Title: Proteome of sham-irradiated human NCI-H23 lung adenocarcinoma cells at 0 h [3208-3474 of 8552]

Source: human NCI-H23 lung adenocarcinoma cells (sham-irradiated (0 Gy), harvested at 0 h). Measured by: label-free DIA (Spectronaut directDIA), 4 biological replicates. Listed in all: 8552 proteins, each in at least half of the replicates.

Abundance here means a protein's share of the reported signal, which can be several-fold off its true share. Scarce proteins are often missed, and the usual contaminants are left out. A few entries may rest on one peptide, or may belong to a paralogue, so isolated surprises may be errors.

gene name	protein id	description	share (ppm)	detected in
POLR1F	Q3B726	DNA-directed RNA polymerase I subunit RPA43	29	4/4
PGP	A6NDG6	Glycerol-3-phosphate phosphatase	29	4/4
IGF1R	P08069	Insulin-like growth factor 1 receptor	29	4/4
NFKB1	P19838	Nuclear factor NF-kappa-B p105 subunit	29	4/4
STRN3	Q13033	Striatin-3	29	4/4
ALDH1A3	P47895	Retinaldehyde dehydrogenase 3	29	4/4
SRSF10	O75494	Serine/arginine-rich splicing factor 10	29	4/4
METTL9	Q9H1A3	Protein-L-histidine N-pros-methyltransferase	29	4/4
HILPDA	Q9Y5L2	Hypoxia-inducible lipid droplet-associated protein	29	4/4
PFKFB3	Q16875	6-phosphofructo-2-kinase/fructose-2,6-bisphosphatase 3	29	4/4
SON	P18583	Protein SON	29	4/4
PIK3C3	Q8NEB9	Phosphatidylinositol 3-kinase catalytic subunit type 3	29	4/4
SCRN1	Q12765	Secernin-1	29	4/4
PPP2R2A	P63151	Serine/threonine-protein phosphatase 2A 55 kDa regulatory subunit B alpha isoform	29	4/4
TOMM40L	Q969M1	Mitochondrial import receptor subunit TOM40B	29	4/4
CRYZL1	O95825	Quinone oxidoreductase-like protein 1	29	4/4
OCRL	Q01968	Inositol polyphosphate 5-phosphatase OCRL	29	4/4
ZDHHC20	Q5W0Z9	Palmitoyltransferase ZDHHC20	29	4/4
SLC35F2	Q8IXU6	Solute carrier family 35 member F2	29	4/4
MON2	Q7Z3U7	Protein MON2 homolog	29	4/4
RUFY1	Q96T51	RUN and FYVE domain-containing protein 1	29	4/4
SLC25A19	Q9HC21	Mitochondrial thiamine pyrophosphate carrier	29	4/4
IFITM3	Q01628	Interferon-induced transmembrane protein 3	29	4/4
HTT	P42858	Huntingtin	29	4/4
EMC3	Q9P0I2	ER membrane protein complex subunit 3	29	4/4
BCL9L	Q86UU0	B-cell CLL/lymphoma 9-like protein	28	4/4
HMGCS1	Q01581	Hydroxymethylglutaryl-CoA synthase, cytoplasmic	28	4/4
TST	Q16762	Thiosulfate sulfurtransferase	28	4/4
TMEM186	Q96B77	Transmembrane protein 186	28	4/4
FAM20B	O75063	Glycosaminoglycan xylosylkinase	28	4/4
DUSP3	P51452	Dual specificity protein phosphatase 3	28	4/4
TMF1	P82094	TATA element modulatory factor	28	4/4
ZC3H18	Q86VM9	Zinc finger CCCH domain-containing protein 18	28	4/4
TMEM115	Q12893	Transmembrane protein 115	28	4/4
CNBD2	Q96M20	Cyclic nucleotide-binding domain-containing protein 2	28	4/4
ERLEC1	Q96DZ1	Endoplasmic reticulum lectin 1	28	4/4
ATP6V1D	Q9Y5K8	V-type proton ATPase subunit D	28	4/4
PELO	Q9BRX2	Protein pelota homolog	28	4/4
EIPR1	Q53HC9	EARP and GARP complex-interacting protein 1	28	4/4
COA6	Q5JTJ3	Cytochrome c oxidase assembly factor 6 homolog	28	4/4
PAIP1	Q9H074	Polyadenylate-binding protein-interacting protein 1	28	4/4
RAB35	Q15286	Ras-related protein Rab-35	28	4/4
PAK1	Q13153	Serine/threonine-protein kinase PAK 1	28	4/4
KIF23	A0A7I2V5Y5	Kinesin-like protein	28	4/4
SRSF4	Q08170	Serine/arginine-rich splicing factor 4	28	4/4
YTHDF3	Q7Z739	YTH domain-containing family protein 3	28	4/4
PIGU	Q9H490	GPI-anchor transamidase component PIGU	28	4/4
CKB	P12277	Creatine kinase B-type	28	4/4
BTN2A1	Q7KYR7	Butyrophilin subfamily 2 member A1	28	4/4
EIF4G3	A0A8I5KT99	Eukaryotic translation initiation factor 4 gamma 3	28	4/4
CTSL	P07711	Procathepsin L	28	4/4
OGFOD3	Q6PK18	2-oxoglutarate and iron-dependent oxygenase domain-containing protein 3	28	4/4
WASHC4	Q2M389	WASH complex subunit 4	28	4/4
MRM1	Q6IN84	rRNA methyltransferase 1, mitochondrial	28	4/4
AURKA	O14965	Aurora kinase A	28	4/4
MRPS11	P82912	Small ribosomal subunit protein uS11m	28	4/4
RIOX2	Q8IUF8	Ribosomal oxygenase 2	28	4/4
MRPL55	Q7Z7F7	Large ribosomal subunit protein mL55	28	4/4
SLAIN2	Q9P270	SLAIN motif-containing protein 2	28	4/4
CETN2	P41208	Centrin-2	28	4/4
HSPA2	P54652	Heat shock-related 70 kDa protein 2	28	4/4
THOC5	Q13769	THO complex subunit 5	28	4/4
MGME1	Q9BQP7	Mitochondrial genome maintenance exonuclease 1	28	4/4
NUBP1	P53384	Cytosolic Fe-S cluster assembly factor NUBP1	28	3/4
NIBAN1	H0Y7M9	Niban apoptosis regulator 1	28	4/4
WAPL	Q7Z5K2	Wings apart-like protein homolog	28	4/4
USP48	Q86UV5	Ubiquitin carboxyl-terminal hydrolase 48	28	4/4
PKMYT1	Q99640	Membrane-associated tyrosine- and threonine-specific cdc2-inhibitory kinase	28	4/4
ODR4	Q5SWX8	Protein odr-4 homolog	28	4/4
PAXBP1	Q9Y5B6	PAX3- and PAX7-binding protein 1	28	4/4
SRA1	Q9HD15	Steroid receptor RNA activator 1	28	4/4
PKLR	P30613	Pyruvate kinase PKLR	28	3/4
UCHL3	P15374	Ubiquitin carboxyl-terminal hydrolase isozyme L3	28	4/4
MFSD10	Q14728	Major facilitator superfamily domain-containing protein 10	28	4/4
RAB5IF	Q9BUV8	GEL complex subunit OPTI	28	4/4
LOXL2	Q9Y4K0	Lysyl oxidase homolog 2	28	4/4
HS2ST1	A0A8I5KW95	Heparan sulfate 2-O-sulfotransferase 1	28	4/4
GRAMD1B	A0A1B0GUD6	GRAM domain containing 1B	28	4/4
RAP1GDS1	P52306	Rap1 GTPase-GDP dissociation stimulator 1	28	4/4
ZDHHC5	Q9C0B5	Palmitoyltransferase ZDHHC5	28	4/4
NSD2	O96028	Histone-lysine N-methyltransferase NSD2	28	4/4
TOR3A	Q9H497	Torsin-3A	28	4/4
GMPR2	Q9P2T1	GMP reductase 2	28	4/4
TIPRL	O75663	TIP41-like protein	28	4/4
DPH2	Q9BQC3	2-(3-amino-3-carboxypropyl)histidine synthase subunit 2	28	4/4
QNG1	Q5T6V5	Queuosine 5'-phosphate N-glycosylase/hydrolase	27	4/4
DIP2B	Q9P265	Disco-interacting protein 2 homolog B	27	4/4
CACNA2D1	P54289	Voltage-dependent calcium channel subunit alpha-2/delta-1	27	4/4
DBT	P11182	Lipoamide acyltransferase component of branched-chain alpha-keto acid dehydrogenase complex, mitochondrial	27	4/4
SNRNP27	Q8WVK2	U4/U6.U5 small nuclear ribonucleoprotein 27 kDa protein	27	4/4
WDR48	Q8TAF3	WD repeat-containing protein 48	27	4/4
MED30	Q96HR3	Mediator of RNA polymerase II transcription subunit 30	27	4/4
THG1L	Q9NWX6	Probable tRNA(His) guanylyltransferase	27	4/4
BRK1	Q8WUW1	Protein BRICK1	27	4/4
ERCC2	P18074	General transcription and DNA repair factor IIH helicase subunit XPD	27	4/4
ANAPC7	Q9UJX3	Anaphase-promoting complex subunit 7	27	4/4
CYP51A1	Q16850	Lanosterol 14-alpha demethylase	27	4/4
C1orf122	Q6ZSJ8	Uncharacterized protein C1orf122	27	4/4
FNBP4	Q8N3X1	Formin-binding protein 4	27	4/4
SPOUT1	Q5T280	28S rRNA (uridine-N(3))-methyltransferase	27	4/4
TOMM22	Q9NS69	Mitochondrial import receptor subunit TOM22 homolog	27	4/4
RPRD1B	Q9NQG5	Regulation of nuclear pre-mRNA domain-containing protein 1B	27	4/4
PINX1	Q96BK5	PIN2/TERF1-interacting telomerase inhibitor 1	27	4/4
GYG1	P46976	Glycogenin-1	27	4/4
SLTM	Q9NWH9	SAFB-like transcription modulator	27	4/4
FRYL	A0A2C9F2R7	FRY like transcription coactivator	27	4/4
WDR45B	Q5MNZ6	WD repeat domain phosphoinositide-interacting protein 3	27	4/4
PPP3CA	Q08209	Protein phosphatase 3 catalytic subunit alpha	27	4/4
DNAAF5	Q86Y56	Dynein axonemal assembly factor 5	27	4/4
DAXX	Q9UER7	Death domain-associated protein 6	27	4/4
CDC40	O60508	Pre-mRNA-processing factor 17	27	4/4
RING1	Q06587	E3 ubiquitin-protein ligase RING1	27	4/4
FNDC3A	Q9Y2H6	Fibronectin type-III domain-containing protein 3A	27	4/4
ELP1	O95163	Elongator complex protein 1	27	4/4
ESF1	Q9H501	ESF1 homolog	27	4/4
HOXC10	Q9NYD6	Homeobox protein Hox-C10	27	4/4
DOCK7	Q96N67	Dedicator of cytokinesis protein 7	27	4/4
HDHD3	Q9BSH5	Haloacid dehalogenase-like hydrolase domain-containing protein 3	27	4/4
ERCC3	P19447	General transcription and DNA repair factor IIH helicase/translocase subunit XPB	27	4/4
ILVBL	A1L0T0	2-hydroxyacyl-CoA lyase 2	27	4/4
LNPEP	Q9UIQ6	Leucyl-cystinyl aminopeptidase	27	4/4
SLC19A1	P41440	Reduced folate transporter	27	4/4
RNF25	Q96BH1	E3 ubiquitin-protein ligase RNF25	27	4/4
FN1	P02751	Fibronectin	27	4/4
DDX55	Q8NHQ9	ATP-dependent RNA helicase DDX55	27	4/4
MED17	Q9NVC6	Mediator of RNA polymerase II transcription subunit 17	27	4/4
ARFGAP3	Q9NP61	ADP-ribosylation factor GTPase-activating protein 3	27	4/4
HSBP1	O75506	Heat shock factor-binding protein 1	27	4/4
SFSWAP	Q12872	Splicing factor, suppressor of white-apricot homolog	27	4/4
DDAH2	O95865	Putative hydrolase DDAH2	27	4/4
C8orf82	Q6P1X6	UPF0598 protein C8orf82	27	4/4
ALAS1	P13196	5-aminolevulinate synthase, non-specific, mitochondrial	27	4/4
RAPH1	Q70E73	Ras-associated and pleckstrin homology domains-containing protein 1	27	4/4
NF2	P35240	Merlin	27	4/4
CHURC1-FNTB	B4DL54	Protein farnesyltransferase subunit beta	27	4/4
CRIPT	Q9P021	Cysteine-rich PDZ-binding protein	27	4/4
TMX4	Q9H1E5	Thioredoxin-related transmembrane protein 4	27	4/4
MOSPD2	Q8NHP6	Motile sperm domain-containing protein 2	27	4/4
TMA16	Q96EY4	Translation machinery-associated protein 16	27	4/4
KPNA1	P52294	Importin subunit alpha-5	27	4/4
RAB32	Q13637	Ras-related protein Rab-32	27	4/4
CNOT11	Q9UKZ1	CCR4-NOT transcription complex subunit 11	27	4/4
CD55	P08174	Complement decay-accelerating factor	27	4/4
MCRIP1	C9JLW8	Mapk-regulated corepressor-interacting protein 1	27	4/4
LMBR1	Q8WVP7	Limb region 1 protein homolog	27	4/4
RPAP3	Q9H6T3	RNA polymerase II-associated protein 3	27	4/4
TTC4	O95801	Tetratricopeptide repeat protein 4	27	4/4
SFXN4	Q6P4A7	Sideroflexin-4	27	4/4
OGA	O60502	Protein O-GlcNAcase	26	4/4
MT-CO3	P00414	Cytochrome c oxidase subunit 3	26	4/4
PEA15	Q15121	Astrocytic phosphoprotein PEA-15	26	4/4
SERPINB6	P35237	Serpin B6	26	4/4
PAPOLG	Q9BWT3	Poly(A) polymerase gamma	26	4/4
ATF6	P18850	Cyclic AMP-dependent transcription factor ATF-6 alpha	26	4/4
CD40	P25942	Tumor necrosis factor receptor superfamily member 5	26	4/4
ALG2	Q9H553	Alpha-1,3/1,6-mannosyltransferase ALG2	26	4/4
SLC26A2	P50443	Sulfate transporter	26	4/4
CEP43	O95684	Centrosomal protein 43	26	4/4
MRC2	Q9UBG0	C-type mannose receptor 2	26	4/4
POP1	Q99575	Ribonucleases P/MRP protein subunit POP1	26	4/4
TBC1D23	Q9NUY8	TBC1 domain family member 23	26	4/4
NDUFA11	Q86Y39	NADH dehydrogenase [ubiquinone] 1 alpha subcomplex subunit 11	26	4/4
MORC2	Q9Y6X9	ATPase MORC2	26	4/4
ARFRP1	Q13795	ADP-ribosylation factor-related protein 1	26	4/4
TAF10	Q12962	Transcription initiation factor TFIID subunit 10	26	4/4
DNAH10	Q8IVF4	Dynein axonemal heavy chain 10	26	4/4
ATG7	O95352	Ubiquitin-like modifier-activating enzyme ATG7	26	4/4
MTX3	Q5HYI7	Metaxin-3	26	4/4
TNS3	Q68CZ2	Tensin-3	26	4/4
CFL2	Q9Y281	Cofilin-2	26	4/4
ZC3H4	Q9UPT8	Zinc finger CCCH domain-containing protein 4	26	4/4
RGS20	O76081	Regulator of G-protein signaling 20	26	4/4
WASHC5	Q12768	WASH complex subunit 5	26	4/4
CYBC1	Q9BQA9	Cytochrome b-245 chaperone 1	26	4/4
GSK3A	P49840	Glycogen synthase kinase-3 alpha	26	4/4
C8orf33	Q9H7E9	UPF0488 protein C8orf33	26	4/4
SCYL1	Q96KG9	N-terminal kinase-like protein	26	4/4
ASCC3	Q8N3C0	Activating signal cointegrator 1 complex subunit 3	26	4/4
RSBN1L	Q6PCB5	Lysine-specific demethylase RSBN1L	26	4/4
VPS52	Q8N1B4	Vacuolar protein sorting-associated protein 52 homolog	26	4/4
ATG16L1	Q676U5	Autophagy-related protein 16-1	26	4/4
SP1	P08047	Transcription factor Sp1	26	4/4
FAHD2A	Q96GK7	Oxaloacetate tautomerase FAHD2A, mitochondrial	26	4/4
FAR1	Q8WVX9	Fatty acyl-CoA reductase 1	26	4/4
FOXK2	Q01167	Forkhead box protein K2	26	4/4
MRPL51	Q4U2R6	Large ribosomal subunit protein mL51	26	4/4
LIG1	P18858	DNA ligase 1	26	4/4
PHLDA1	Q8WV24	Pleckstrin homology-like domain family A member 1	26	4/4
TACC3	Q9Y6A5	Transforming acidic coiled-coil-containing protein 3	26	4/4
BTF3	P20290	Transcription factor BTF3	26	4/4
TUT4	Q5TAX3	Terminal uridylyltransferase 4	26	4/4
CASK	O14936	Peripheral plasma membrane protein CASK	26	4/4
PKP4	Q99569	Plakophilin-4	26	4/4
EEF1AKMT4	P0DPD7	EEF1A lysine methyltransferase 4	26	4/4
EHD2	Q9NZN4	EH domain-containing protein 2	26	4/4
ARL6IP4	Q66PJ3	ADP-ribosylation factor-like protein 6-interacting protein 4	26	4/4
HIP1R	O75146	Huntingtin-interacting protein 1-related protein	26	4/4
UGDH	O60701	UDP-glucose 6-dehydrogenase	26	4/4
GTF2H2C	Q6P1K8	General transcription factor IIH subunit 2-like protein	26	4/4
NDUFS6	O75380	NADH dehydrogenase [ubiquinone] iron-sulfur protein 6, mitochondrial	26	4/4
EXOC8	Q8IYI6	Exocyst complex component 8	26	4/4
VPS26C	A8MTY9	VPS26 endosomal protein sorting factor C	26	4/4
FAM177A1	Q8N128	Protein FAM177A1	26	4/4
COMMD3-BMI1	R4GMX3	COMMD3-BMI1 readthrough	26	4/4
SGPP1	Q9BX95	Sphingosine-1-phosphate phosphatase 1	26	4/4
ATPAF2	Q8N5M1	ATP synthase mitochondrial F1 complex assembly factor 2	26	4/4
QSER1	A0A3B3IRW6	Glutamine and serine rich 1	26	4/4
GLE1	Q53GS7	mRNA export factor GLE1	26	4/4
TRIO	O75962	Triple functional domain protein	26	4/4
GALNT12	Q8IXK2	Polypeptide N-acetylgalactosaminyltransferase 12	26	4/4
ADH6	P28332	Alcohol dehydrogenase 6	26	4/4
PPP1R14B	Q96C90	Protein phosphatase 1 regulatory subunit 14B	26	4/4
FNBP1L	Q5T0N5	Formin-binding protein 1-like	26	4/4
PPAN	Q9NQ55	Suppressor of SWI4 1 homolog	26	4/4
OSTM1	Q86WC4	Osteopetrosis-associated transmembrane protein 1	26	4/4
ITSN1	Q15811	Intersectin-1	26	4/4
NCOR1	H0Y459	Nuclear receptor corepressor 1	26	4/4
ACSF3	Q4G176	Malonate--CoA ligase ACSF3, mitochondrial	26	4/4
CNPY4	Q8N129	Protein canopy homolog 4	26	4/4
ACBD3	Q9H3P7	Golgi resident protein GCP60	26	4/4
YIF1A	O95070	Protein YIF1A	26	4/4
ERI1	Q8IV48	3'-5' exoribonuclease 1	26	4/4
TRMT5	Q32P41	tRNA (guanine(37)-N(1))-methyltransferase	26	4/4
ZNF185	O15231	Zinc finger protein 185	26	4/4
CDH11	P55287	Cadherin-11	26	4/4
B4GALT6	Q9UBX8	Beta-1,4-galactosyltransferase 6	26	4/4
AK6	Q9Y3D8	Adenylate kinase isoenzyme 6	26	4/4
PXK	Q7Z7A4	PX domain-containing protein kinase-like protein	26	4/4
MINPP1	Q9UNW1	Multiple inositol polyphosphate phosphatase 1	26	4/4
ABCF3	Q9NUQ8	ATP-binding cassette sub-family F member 3	26	4/4
CTDSP1	Q9GZU7	Carboxy-terminal domain RNA polymerase II polypeptide A small phosphatase 1	26	4/4
NOL9	Q5SY16	Polynucleotide 5'-hydroxyl-kinase NOL9	26	4/4
SIL1	Q9H173	Nucleotide exchange factor SIL1	26	4/4
QTRT1	Q9BXR0	Queuine tRNA-ribosyltransferase catalytic subunit 1	26	4/4
CD63	P08962	CD63 antigen	26	4/4
C2CD5	Q86YS7	C2 domain-containing protein 5	26	4/4
PATL1	Q86TB9	Protein PAT1 homolog 1	26	4/4
TMEM223	A0PJW6	Transmembrane protein 223	26	4/4
RIPK1	Q13546	Receptor-interacting serine/threonine-protein kinase 1	26	4/4
SEZ6L2	Q6UXD5	Seizure 6-like protein 2	26	4/4
TELO2	Q9Y4R8	Telomere length regulation protein TEL2 homolog	26	4/4
SMAP2	Q8WU79	Stromal membrane-associated protein 2	26	4/4
ATRX	P46100	Transcriptional regulator ATRX	25	4/4
CWC22	Q9HCG8	Pre-mRNA-splicing factor CWC22 homolog	25	4/4
ITPRIP	Q8IWB1	Inositol 1,4,5-trisphosphate receptor-interacting protein	25	4/4
LAMTOR2	Q9Y2Q5	Ragulator complex protein LAMTOR2	25	4/4
GOLGA3	Q08378	Golgin subfamily A member 3	25	4/4
MRPL30	Q8TCC3	Large ribosomal subunit protein uL30m	25	4/4
ISCA2	Q86U28	Iron-sulfur cluster assembly 2 homolog, mitochondrial	25	4/4
WDR11	Q9BZH6	WD repeat-containing protein 11	25	4/4
KYAT3	Q6YP21	Kynurenine--oxoglutarate transaminase 3	25	4/4
BBX	Q8WY36	HMG box transcription factor BBX	25	4/4
ECPAS	Q5VYK3	Proteasome adapter and scaffold protein ECM29	25	4/4
ACAD11	Q709F0	Acyl-CoA dehydrogenase family member 11	25	4/4
POLR2D	O15514	DNA-directed RNA polymerase II subunit RPB4	25	4/4
TBC1D5	Q92609	TBC1 domain family member 5	25	4/4
KANK2	Q63ZY3	KN motif and ankyrin repeat domain-containing protein 2	25	4/4
TOLLIP	Q9H0E2	Toll-interacting protein	25	4/4
MED12	Q93074	Mediator of RNA polymerase II transcription subunit 12	25	4/4
WIPF2	Q8TF74	WAS/WASL-interacting protein family member 2	25	4/4
AFG2A	Q8NB90	ATPase family gene 2 protein homolog A	25	4/4
ERGIC2	Q96RQ1	Endoplasmic reticulum-Golgi intermediate compartment protein 2	25	4/4
VPS4A	Q9UN37	Vacuolar protein sorting-associated protein 4A	25	4/4
CPVL	Q9H3G5	Probable serine carboxypeptidase CPVL	25	4/4
LPCAT2	Q7L5N7	Lysophosphatidylcholine acyltransferase 2	25	4/4
NAA20	P61599	N-alpha-acetyltransferase 20	25	4/4
RAB4A	P20338	Ras-related protein Rab-4A	25	4/4